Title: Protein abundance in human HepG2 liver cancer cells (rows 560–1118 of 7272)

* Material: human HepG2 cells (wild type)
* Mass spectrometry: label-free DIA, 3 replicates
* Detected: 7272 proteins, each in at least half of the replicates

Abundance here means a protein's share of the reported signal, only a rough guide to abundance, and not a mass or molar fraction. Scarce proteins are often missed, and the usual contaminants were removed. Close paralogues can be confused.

rank	symbol	accession	share (%)
560	H2BC14	Q99879	0.032
561	ERLIN1	O75477	0.032
562	YWHAH	Q04917	0.032
563	SPTAN1	Q13813	0.032
564	CMPK1	P30085	0.032
565	PSME2	Q9UL46	0.031
566	ACTN4	O43707	0.031
567	CDC37	Q16543	0.031
568	EPRS1	P07814	0.031
569	GCHFR	P30047	0.031
570	SSBP1	Q04837	0.031
571	PGLS	O95336	0.031
572	COPA	P53621	0.031
573	LMNB1	P20700	0.031
574	UBE2N	P61088	0.031
575	BANF1	O75531	0.031
576	VASP	P50552	0.031
577	ALDH5A1	P51649	0.031
578	CARHSP1	Q9Y2V2	0.031
579	TOMM20	Q15388	0.03
580	SRM	P19623	0.03
581	CAT	P04040	0.03
582	DECR1	Q16698	0.03
583	AHNAK	Q09666	0.03
584	SF3B2	Q13435	0.03
585	SP100	P23497	0.03
586	LGALS3	P17931	0.03
587	UBE2I	P63279	0.03
588	SLC39A14	Q15043	0.03
589	ALDH7A1	P49419	0.03
590	ASGR1	P07306	0.03
591	MANF	P55145	0.03
592	FEN1	P39748	0.03
593	AK3	Q9UIJ7	0.029
594	TCERG1	A0A7P0T8N8	0.029
595	ADH5	P11766	0.029
596	POLR1C	O15160	0.029
597	HMGCS1	Q01581	0.029
598	ACSL4	O60488	0.029
599	UQCRH	P07919	0.029
600	SNU13	P55769	0.029
601	FUS	P35637	0.029
602	UBA1	P22314	0.029
603	RBM14	Q96PK6	0.029
604	RAD23B	P54727	0.029
605	NUDT5	Q9UKK9	0.029
606	RBM39	Q14498	0.029
607	ECI1	P42126	0.028
608	TXNL1	O43396	0.028
609	RCC2	Q9P258	0.028
610	POR	P16435	0.028
611	LSM4	Q9Y4Z0	0.028
612	PLPBP	O94903	0.028
613	NOP10	Q9NPE3	0.028
614	PSME3	P61289	0.028
615	TAF15	Q92804	0.028
616	PLIN3	O60664	0.028
617	TXNRD2	Q9NNW7	0.028
618	CEP41	Q9BYV8	0.028
619	UQCRB	P14927	0.028
620	CENPV	Q7Z7K6	0.028
621	PDXDC1	Q6P996	0.027
622	FBXO2	Q9UK22	0.027
623	BAG6	P46379	0.027
624	LSM7	Q9UK45	0.027
625	CTTN	Q14247	0.027
626	DNAJA1	P31689	0.027
627	BCAM	P50895	0.027
628	ECI2	O75521	0.027
629	MTCH2	Q9Y6C9	0.027
630	CNN3	Q15417	0.027
631	SNRPD1	P62314	0.027
632	MESD	Q14696	0.027
633	FKBP1A	P62942	0.027
634	PRKAR1A	P10644	0.027
635	FBL	P22087	0.027
636	MPG	P29372	0.027
637	RUVBL1	Q9Y265	0.027
638	DTYMK	P23919	0.027
639	CST3	P01034	0.026
640	RABL3	Q5HYI8	0.026
641	BLVRA	P53004	0.026
642	PAH	P00439	0.026
643	SF3A1	Q15459	0.026
644	TRMT112	Q9UI30	0.026
645	YARS1	P54577	0.026
646	TFB2M	Q9H5Q4	0.026
647	ARPC1B	O15143	0.026
648	AIMP2	Q13155	0.026
649	VAPA	Q9P0L0	0.026
650	GLOD4	Q9HC38	0.026
651	KIF5B	P33176	0.026
652	DLD	P09622	0.026
653	PFDN2	Q9UHV9	0.026
654	ARCN1	P48444	0.026
655	NARS1	O43776	0.025
656	NMT1	P30419	0.025
657	SPC25	Q9HBM1	0.025
658	TOP1	P11387	0.025
659	TRA2B	P62995	0.025
660	FH	P07954	0.025
661	NOP56	O00567	0.025
662	AIFM1	O95831	0.025
663	MBNL3	Q9NUK0	0.025
664	PSMC6	P62333	0.025
665	SORD	Q00796	0.025
666	NSFL1C	Q9UNZ2	0.025
667	THRAP3	Q9Y2W1	0.025
668	ALDH9A1	P49189	0.025
669	CAND1	Q86VP6	0.025
670	EIF1AY	O14602	0.025
671	RNPS1	Q15287	0.025
672	AURKB	Q96GD4	0.025
673	MRPS23	Q9Y3D9	0.025
674	EIF2S3	P41091	0.025
675	CBR1	P16152	0.025
676	CCAR2	Q8N163	0.025
677	TOMM34	Q15785	0.025
678	ETF1	P62495	0.025
679	MT2A	P02795	0.025
680	STXBP1	P61764	0.025
681	PFDN1	O60925	0.025
682	FAM114A1	Q8IWE2	0.025
683	CYCS	P99999	0.025
684	RPL39	P62891	0.025
685	DNAJB1	P25685	0.024
686	DNAJC10	Q8IXB1	0.024
687	TCEA1	P23193	0.024
688	ABAT	P80404	0.024
689	SPR	P35270	0.024
690	ALDH6A1	Q02252	0.024
691	CLPX	O76031	0.024
692	NDUFB9	Q9Y6M9	0.024
693	DCTN2	Q13561	0.024
694	PAPSS1	O43252	0.024
695	ERO1A	Q96HE7	0.024
696	ADI1	Q9BV57	0.024
697	AHSA1	O95433	0.024
698	LONP1	P36776	0.024
699	API5	Q9BZZ5	0.024
700	PSMC5	P62195	0.024
701	SPTA1	P02549	0.024
702	PSMC4	P43686	0.024
703	EEF1E1	O43324	0.024
704	VAMP8	Q9BV40	0.024
705	CTPS1	P17812	0.024
706	FIS1	Q9Y3D6	0.024
707	CPNE1	Q99829	0.024
708	EDF1	O60869	0.024
709	GCN1	Q92616	0.024
710	CIAPIN1	Q6FI81	0.023
711	GNA13	Q14344	0.023
712	GART	P22102	0.023
713	PSMD2	Q13200	0.023
714	CSNK2B	P67870	0.023
715	ITGB1	P05556	0.023
716	MYH9	P35579	0.023
717	MTPN	P58546	0.023
718	AKR1B1	P15121	0.023
719	VTA1	Q9NP79	0.023
720	PNPO	Q9NVS9	0.023
721	RFC4	P35249	0.023
722	SF1	Q15637	0.023
723	CAPN1	P07384	0.023
724	U2SURP	O15042	0.023
725	NDUFA2	O43678	0.023
726	MCCC2	Q9HCC0	0.023
727	DNAJC7	Q99615	0.023
728	hCG_1984214	I3L0E3	0.023
729	JPT1	Q9UK76	0.023
730	PPID	Q08752	0.023
731	BTF3L4	Q96K17	0.023
732	SLC1A5	Q15758	0.023
733	QKI	Q96PU8	0.023
734	TOMM70	O94826	0.023
735	PSMD9	O00233	0.023
736	QARS1	P47897	0.023
737	SNX3	O60493	0.023
738	ATP2A2	P16615	0.022
739	EPHX1	P07099	0.022
740	PHPT1	Q9NRX4	0.022
741	ACAA2	P42765	0.022
742	VDAC3	Q9Y277	0.022
743	CDC42	P60953	0.022
744	HUWE1	Q7Z6Z7	0.022
745	RCC1	P18754	0.022
746	ANXA7	P20073	0.022
747	MRPL17	Q9NRX2	0.022
748	FARSB	Q9NSD9	0.022
749	NDUFB1	O75438	0.022
750	EIF4G1	Q04637	0.022
751	MVD	P53602	0.022
752	VARS1	P26640	0.022
753	GSS	P48637	0.022
754	BCKDK	O14874	0.022
755	MRPL45	Q9BRJ2	0.022
756	ACOT13	Q9NPJ3	0.022
757	TCEA3	O75764	0.022
758	ACTN1	P12814	0.022
759	HDGF	P51858	0.022
760	MCM3	P25205	0.022
761	RNH1	P13489	0.022
762	AARS1	P49588	0.022
763	G3BP2	Q9UN86	0.021
764	CNBP	P62633	0.021
765	CDC42BPG	Q6DT37	0.021
766	LRRC47	Q8N1G4	0.021
767	CSDE1	O75534	0.021
768	UTRN	P46939	0.021
769	LAMC1	P11047	0.021
770	MRPS33	Q9Y291	0.021
771	LSM12	Q3MHD2	0.021
772	PSMC2	P35998	0.021
773	LMNB2	Q03252	0.021
774	PAFAH1B3	Q15102	0.021
775	CLIC4	Q9Y696	0.021
776	ACTR3	P61158	0.021
777	MRPL19	P49406	0.021
778	PPIG	Q13427	0.021
779	RPE	Q96AT9	0.021
780	CYB5B	O43169	0.021
781	DLST	P36957	0.021
782	PLEC	E9PMV1	0.021
783	CTSD	P07339	0.021
784	HSD17B12	Q53GQ0	0.021
785	NPEPPS	P55786	0.021
786	ATP6V1A	P38606	0.021
787	ACO2	Q99798	0.021
788	FAM136A	Q96C01	0.021
789	TPM1	H7BYY1	0.021
790	CHCHD3	Q9NX63	0.021
791	HP1BP3	Q5SSJ5	0.021
792	TIMM8A	O60220	0.021
793	SSRP1	Q08945	0.021
794	PSMA3	P25788	0.021
795	EPB41	P11171	0.021
796	MGMT	P16455	0.021
797	PDCD6IP	Q8WUM4	0.021
798	PSMB1	P20618	0.02
799	CDK11B	A0A0D9SEI3	0.02
800	PMM2	O15305	0.02
801	DCTPP1	Q9H773	0.02
802	PAFAH1B2	P68402	0.02
803	NIPSNAP1	Q9BPW8	0.02
804	SYF2	O95926	0.02
805	SERBP1	Q8NC51	0.02
806	CNN2	Q99439	0.02
807	SFN	P31947	0.02
808	TBCB	Q99426	0.02
809	RAP1B	P61224	0.02
810	SNRPC	P09234	0.02
811	SF3B5	Q9BWJ5	0.02
812	SF3A3	Q12874	0.02
813	ACTR2	P61160	0.02
814	IST1	P53990	0.02
815	PACSIN2	Q9UNF0	0.02
816	MYH10	P35580	0.02
817	TXNDC12	O95881	0.02
818	DDX19A	Q9NUU7	0.02
819	SGTA	O43765	0.02
820	SUCLG1	P53597	0.02
821	SNRPA1	P09661	0.02
822	ZCCHC3	Q9NUD5	0.02
823	TXNRD1	Q16881	0.02
824	HNRNPUL2	Q1KMD3	0.02
825	ACADM	P11310	0.02
826	NRAS	P01111	0.02
827	PQBP1	O60828	0.02
828	RPRD1B	Q9NQG5	0.02
829	NME2	P22392	0.019
830	POFUT1	Q9H488	0.019
831	CNDP2	Q96KP4	0.019
832	CPSF6	Q16630	0.019
833	ESD	P10768	0.019
834	TFAM	Q00059	0.019
835	CTNND1	O60716	0.019
836	PTBP2	Q9UKA9	0.019
837	EIF3A	Q14152	0.019
838	IMMT	Q16891	0.019
839	ICAM1	P05362	0.019
840	PSMB6	P28072	0.019
841	DAB2IP	Q5VWQ8	0.019
842	EIF5A	P63241	0.019
843	SLC3A2	A0A7P0TAN7	0.019
844	CYB5A	P00167	0.019
845	TMX1	Q9H3N1	0.019
846	MRPL13	Q9BYD1	0.019
847	CD59	P13987	0.019
848	MAP4	E7EVA0	0.019
849	RAB6A	P20340	0.019
850	USP10	Q14694	0.019
851	COLGALT1	Q8NBJ5	0.019
852	SUPT16H	Q9Y5B9	0.019
853	ADAR	P55265	0.019
854	CDK1	P06493	0.019
855	SDHA	P31040	0.019
856	MTHFD2	P13995	0.019
857	WARS1	P23381	0.019
858	RIOK3	O14730	0.019
859	SNRPB2	P08579	0.019
860	PSMC1	P62191	0.019
861	ABCF1	Q8NE71	0.019
862	GRPEL1	Q9HAV7	0.019
863	RANGAP1	P46060	0.019
864	NDUFS5	O43920	0.019
865	RPL37	P61927	0.019
866	GNL3	Q9BVP2	0.019
867	LSM3	P62310	0.019
868	PLS3	P13797	0.019
869	RBM4B	Q9BQ04	0.019
870	NDUFA5	Q16718	0.019
871	ITPA	Q9BY32	0.018
872	NOP2	P46087	0.018
873	LUC7L2	Q9Y383	0.018
874	SNX2	O60749	0.018
875	ACTR1A	P61163	0.018
876	KRI1	Q8N9T8	0.018
877	MRPL23	Q16540	0.018
878	EIF2S1	P05198	0.018
879	SAE1	Q9UBE0	0.018
880	PRPF19	Q9UMS4	0.018
881	FKBP2	P26885	0.018
882	SEC13	P55735	0.018
883	TMED10	P49755	0.018
884	SRSF9	Q13242	0.018
885	SEPTIN2	Q15019	0.018
886	PSMF1	Q5QPM7	0.018
887	USP7	Q93009	0.018
888	PGM3	O95394	0.018
889	PCNP	Q8WW12	0.018
890	TARS1	P26639	0.018
891	PSMA4	P25789	0.018
892	DYNC1H1	Q14204	0.018
893	TMEM256	Q8N2U0	0.018
894	PLIN2	Q99541	0.018
895	SNRNP200	O75643	0.018
896	BLOC1S3	Q6QNY0	0.018
897	UGP2	Q16851	0.018
898	GNB1	P62873	0.018
899	ZC3H15	Q8WU90	0.018
900	BRK1	Q8WUW1	0.018
901	SFSWAP	Q12872	0.018
902	NDUFS6	O75380	0.018
903	NOP58	Q9Y2X3	0.018
904	NDUFV2	P19404	0.018
905	CES1	P23141	0.018
906	RNF40	O75150	0.018
907	MRPS16	Q9Y3D3	0.018
908	ESYT1	Q9BSJ8	0.018
909	TIMM8B	Q9Y5J9	0.018
910	MAT2B	Q9NZL9	0.018
911	DHCR24	Q15392	0.017
912	DUSP9	Q99956	0.017
913	DUSP3	P51452	0.017
914	DYNC1I2	Q13409	0.017
915	TUBB2A	Q13885	0.017
916	SNRNP70	P08621	0.017
917	VPS4B	O75351	0.017
918	AK1	P00568	0.017
919	CORO1B	Q9BR76	0.017
920	ACAA1	P09110	0.017
921	GFPT1	Q06210	0.017
922	DHFR	P00374	0.017
923	FAH	P16930	0.017
924	FTCD	O95954	0.017
925	PRMT5	O14744	0.017
926	RARS1	P54136	0.017
927	UGGT1	Q9NYU2	0.017
928	GLG1	Q92896	0.017
929	SNX5	Q9Y5X3	0.017
930	CCAR1	Q8IX12	0.017
931	PNN	Q9H307	0.017
932	GALM	Q96C23	0.017
933	SNTB1	Q13884	0.017
934	SFXN1	Q9H9B4	0.017
935	COA6	Q5JTJ3	0.017
936	HADH	Q16836	0.017
937	CALD1	Q05682	0.017
938	H2BC15	Q99877	0.017
939	CBX5	P45973	0.017
940	SUCLG2	Q96I99	0.017
941	MAPK1	P28482	0.017
942	CPLX2	Q6PUV4	0.017
943	CCL20	P78556	0.017
944	PPP1CA	P62136	0.017
945	PDHA1	P08559	0.017
946	UBXN1	Q04323	0.017
947	H2AZ2	Q71UI9	0.017
948	MRPL15	Q9P015	0.017
949	PPP1R7	Q15435	0.017
950	ATAD2	Q6PL18	0.017
951	SLC25A3	Q00325	0.017
952	VPS33B	Q9H267	0.017
953	ATP6V1E1	P36543	0.017
954	ATP1B3	P54709	0.017
955	MRPL11	Q9Y3B7	0.017
956	IDI1	Q13907	0.017
957	ARPC3	O15145	0.017
958	MARS1	P56192	0.017
959	SMS	P52788	0.017
960	TMEM263	Q8WUH6	0.017
961	EIF3D	O15371	0.017
962	ABCB1	P08183	0.017
963	MAT2A	P31153	0.017
964	NDUFS1	P28331	0.016
965	CTSA	P10619	0.016
966	LUC7L	Q9NQ29	0.016
967	NUP98	P52948	0.016
968	PGP	A6NDG6	0.016
969	FKBP3	Q00688	0.016
970	KPNA2	P52292	0.016
971	FXR1	P51114	0.016
972	ACSL1	P33121	0.016
973	SCFD1	Q8WVM8	0.016
974	TJP2	Q9UDY2	0.016
975	VAPB	O95292	0.016
976	CHD4	A0A2R8Y521	0.016
977	HPD	P32754	0.016
978	IK	Q13123	0.016
979	SRRM2	Q9UQ35	0.016
980	NDUFB4	O95168	0.016
981	FKBP10	Q96AY3	0.016
982	PTTG1IP	P53801	0.016
983	EHD1	Q9H4M9	0.016
984	TMOD3	Q9NYL9	0.016
985	DAZAP1	Q96EP5	0.016
986	EIF3H	O15372	0.016
987	NDUFAF2	Q8N183	0.016
988	DSP	P15924	0.016
989	FBLIM1	Q8WUP2	0.016
990	ACOT7	O00154	0.016
991	EFTUD2	Q15029	0.016
992	RPS4Y1	P22090	0.016
993	NSF	P46459	0.016
994	CYP27A1	Q02318	0.016
995	H1-4	P10412	0.016
996	NDUFA6	P56556	0.016
997	PPP5C	P53041	0.016
998	DHRS4	Q9BTZ2	0.016
999	COPG1	Q9Y678	0.016
1000	JPT2	Q9H910	0.016
1001	PAPOLA	P51003	0.016
1002	DLAT	P10515	0.016
1003	DNPH1	O43598	0.016
1004	S100A13	Q99584	0.016
1005	RBM12	Q9NTZ6	0.016
1006	GLUL	P15104	0.016
1007	SNX1	Q13596	0.016
1008	SH3GL1	Q99961	0.016
1009	CMC1	Q7Z7K0	0.015
1010	NEDD8-MDP1	E9PL57	0.015
1011	RAB5C	P51148	0.015
1012	TMEM123	Q8N131	0.015
1013	ANAPC1	Q9H1A4	0.015
1014	MRPL50	Q8N5N7	0.015
1015	MCM4	P33991	0.015
1016	GALE	Q14376	0.015
1017	AGL	P35573	0.015
1018	ASPH	Q12797	0.015
1019	EIF5B	O60841	0.015
1020	SF3B1	O75533	0.015
1021	VCL	P18206	0.015
1022	SERPINB1	P30740	0.015
1023	FTSJ3	Q8IY81	0.015
1024	PBDC1	Q9BVG4	0.015
1025	USP39	Q53GS9	0.015
1026	MVK	Q03426	0.015
1027	FAM162A	Q96A26	0.015
1028	NEU1	Q99519	0.015
1029	IGF2R	P11717	0.015
1030	TXLNA	P40222	0.015
1031	DARS1	P14868	0.015
1032	MCRIP1	C9JLW8	0.015
1033	UMPS	P11172	0.015
1034	MYC	P01106	0.015
1035	TTC1	Q99614	0.015
1036	ARHGAP17	Q68EM7	0.015
1037	SON	P18583	0.015
1038	XPO1	O14980	0.015
1039	GSTA1	P08263	0.015
1040	EIF3B	P55884	0.015
1041	DDX27	Q96GQ7	0.015
1042	SEPTIN7	Q16181	0.015
1043	HARS1	A0A6Q8PHQ0	0.015
1044	STRBP	Q96SI9	0.015
1045	ACTR8	Q9H981	0.015
1046	USP5	P45974	0.015
1047	SNW1	Q13573	0.015
1048	FCHSD1	Q86WN1	0.015
1049	RPS15	P62841	0.015
1050	IGF2BP3	O00425	0.015
1051	NDUFA8	P51970	0.015
1052	COPZ1	P61923	0.015
1053	COPB2	P35606	0.015
1054	CZIB	Q9NWV4	0.015
1055	PYGL	P06737	0.015
1056	DCTN1	Q14203	0.015
1057	MRPL12	P52815	0.015
1058	RCN2	Q14257	0.015
1059	HMGB3	O15347	0.015
1060	ZNF592	Q92610	0.015
1061	CLNS1A	P54105	0.015
1062	A1CF	Q9NQ94	0.015
1063	ATP6V1B2	P21281	0.015
1064	ACIN1	E7EQT4	0.014
1065	PHF5A	Q7RTV0	0.014
1066	GRSF1	Q12849	0.014
1067	DYNLL1	P63167	0.014
1068	USO1	O60763	0.014
1069	SRRT	Q9BXP5	0.014
1070	ACSL3	O95573	0.014
1071	BUB3	O43684	0.014
1072	MRPS31	Q92665	0.014
1073	H0YC42	H0YC42	0.014
1074	EBP	Q15125	0.014
1075	HKDC1	Q2TB90	0.014
1076	PPIL1	Q9Y3C6	0.014
1077	RAE1	P78406	0.014
1078	GLRX5	Q86SX6	0.014
1079	CHMP1A	Q9HD42	0.014
1080	PUF60	Q9UHX1	0.014
1081	TLK2	Q86UE8	0.014
1082	GNS	P15586	0.014
1083	FAHD1	Q6P587	0.014
1084	HIBADH	P31937	0.014
1085	TAGLN	Q01995	0.014
1086	MAPK1IP1L	Q8NDC0	0.014
1087	GGT1	P19440	0.014
1088	TCOF1	Q13428	0.014
1089	PAK2	Q13177	0.014
1090	ARID1A	O14497	0.014
1091	GRN	P28799	0.014
1092	GRWD1	Q9BQ67	0.014
1093	ANXA11	P50995	0.014
1094	MRPL1	Q9BYD6	0.014
1095	MT-ATP8	P03928	0.014
1096	FAM98A	Q8NCA5	0.014
1097	APMAP	Q9HDC9	0.014
1098	TECR	Q9NZ01	0.014
1099	PACSIN3	Q9UKS6	0.014
1100	TOMM22	Q9NS69	0.014
1101	CHMP5	Q9NZZ3	0.014
1102	TWF2	Q6IBS0	0.014
1103	NUMA1	Q14980	0.014
1104	NDUFS7	O75251	0.014
1105	APEH	P13798	0.014
1106	LMAN1	P49257	0.014
1107	VSNL1	P62760	0.014
1108	LUC7L3	O95232	0.014
1109	NDUFA12	Q9UI09	0.014
1110	SPCS2	Q15005	0.014
1111	BRIX1	Q8TDN6	0.014
1112	TMED8	Q6PL24	0.014
1113	ATP5PB	P24539	0.014
1114	GRHPR	Q9UBQ7	0.014
1115	ZRANB2	O95218	0.014
1116	ATP5MJ	P56378	0.014
1117	TNPO1	Q92973	0.014
1118	IGF2BP2	Q9Y6M1	0.014